**Bos taurus OSBPL3, Oxysterol-binding protein**

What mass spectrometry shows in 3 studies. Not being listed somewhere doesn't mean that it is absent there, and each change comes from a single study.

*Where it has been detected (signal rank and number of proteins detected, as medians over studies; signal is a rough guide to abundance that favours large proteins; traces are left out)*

  8-12 cell embryo — #550 of 1600 (1 study)
  embryo — #670 of 1700 (1 study)
  4-6 cell embryo — #670 of 1600 (1 study)
  MDBK cells — #1500 of 3100 (1 study)
  MDBK cells (Bos taurus with Caprine alphaherpesvirus 1) — #1600 of 3100 (1 study)